Title: Oas2, 2'-5'-oligoadenylate synthase 2, Mus musculus

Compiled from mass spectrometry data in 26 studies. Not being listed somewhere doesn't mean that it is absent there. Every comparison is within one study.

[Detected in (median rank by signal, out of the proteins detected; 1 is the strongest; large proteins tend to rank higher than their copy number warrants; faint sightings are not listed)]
ML-1 cells  #2300 of 7000 (1 study)
BV-2 cells  #2600 of 6100 (2 studies, 1700 to 3600)
small intestine  #2500 of 5200 (1 study)
pericytes  #2700 of 5000 (1 study)
fibroblasts  #3000 of 4800 (1 study)
bone marrow-derived macrophages  #4000 of 6300 (5 studies, 2600 to 5100)
hippocampus  #4200 of 6000 (1 study)
RAW264.7 cells  #4300 of 6200 (1 study)
stomach  #4700 of 7100 (1 study)
large intestine  #4800 of 7300 (1 study)

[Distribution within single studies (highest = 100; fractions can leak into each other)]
small intestine 100, large intestine 52, stomach 43, lung 37

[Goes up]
CD19+ B cells sorted from lymph nodes of adult C57BL/6 mice; LPS and IL-4 (24 h) vs naive: quantified only in LPS + IL-4 (n=3)
cytoplasmic fraction of bone marrow cells from INR leukemic mice co-cultured with bone marrow endothelial cells; Compound 27 Elovl1 inhibitor (5 days) vs vehicle: 1.6x (n=3)
membrane fraction of bone marrow cells from INR leukemic mice co-cultured with bone marrow endothelial cells; Compound 27 Elovl1 inhibitor (7 days) vs vehicle: 1.8x (n=3)
bone marrow-derived macrophages differentiated in vitro with M-CSF from C57BL/6J mice; LPS (10 ng/ml, 24 h) vs untreated: 2x (n=4)
cultured Kras-driven mouse cancer cells (PMXS vector control line); 24 h starvation vs untreated: 2.5x (n=3)
EpCAM+ colonic epithelial cells sorted from distal colon of C57BL/6 mice; wild-type C. rodentium-attached cells (6 dpi) vs uninfected: 1.5x (n=3)
EpCAM+ colonic epithelial cells sorted from distal colon of C57BL/6 mice; CRM12 C. rodentium-attached cells (6 dpi) vs uninfected: 1.6x (n=3)
immortalized adult-derived mouse microglial (IMG) cells; LPS (24 h) vs untreated, in wild type cells: 8.3x (n=3)
immortalized adult-derived mouse microglial (IMG) cells; LPS (24 h) vs untreated, in Kdm5b knockout cells: 9.5x (n=3)
immortalized bone-marrow-derived macrophages from mice; Pam3CSK4 priming then transfected Kdo2-lipid A vs untreated: 2.8x (n=3)
immortalized mouse macrophages with CRISPR MARCKS knockout; LPS (24 h) vs untreated, in MARCKS knockout cells: quantified only in KO LPS 24 h (n=3)
Lin-negative leukemia stem cells sorted from spleens of leukemic mice; Slc6a6 (TauT) knockout vs wild type: 2x (n=5)
cytoplasmic fraction of livers from 3-month-old C57BL/6 mice; hepatocyte-specific Atg7 knockout vs control: 2.9x
macrophages differentiated in culture from mouse Hoxb8 progenitors with M-CSF; LPS (100 ng/ml, 24 h) vs untrained: 4.7x (n=4)
macrophages differentiated in culture from mouse Hoxb8 progenitors with M-CSF; poly(I:C) (10 µg/ml, 24 h) vs untrained: 6.1x (n=4)
mouse RAW264.7 macrophage cell line; IFN-γ and LPS (24 h) vs untreated: 7.7x (n=3, technical repeats)
RAW264.7-Dox-Cas9 mouse macrophage cells with Cas9 induced by doxycycline; LPS vs untreated, in ROSA control knockout cells: 2.6x (n=3)

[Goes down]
mouse C3H10T1/2 cells; Acly shRNA knockdown vs control: 8.3x (n=3)
immortalized adult-derived mouse microglial (IMG) cells; Kdm5b knockout pool vs wild type, both with LPS for 24 h: 1.8x (n=3)